**PPP1R9B Uncharacterized protein in Gallus gallus**

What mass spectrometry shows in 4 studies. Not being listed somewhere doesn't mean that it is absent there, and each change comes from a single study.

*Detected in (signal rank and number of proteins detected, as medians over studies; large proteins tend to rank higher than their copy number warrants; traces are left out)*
• bursa of Fabricius (Gallus gallus with Reticuloendotheliosis virus) [rank 2100 of 5600 (1 study)]
• chondrogenic micromass culture [rank 2500 of 5900 (1 study)]
• DT40 cells [rank 2800 of 6100 (1 study)]

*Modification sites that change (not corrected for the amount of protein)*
• S292 phosphorylation (A0A1D5PQD8): chicken embryos (blastoderm); 4 h incubation at 37.8 °C vs diapause: 1.6× higher (n=3)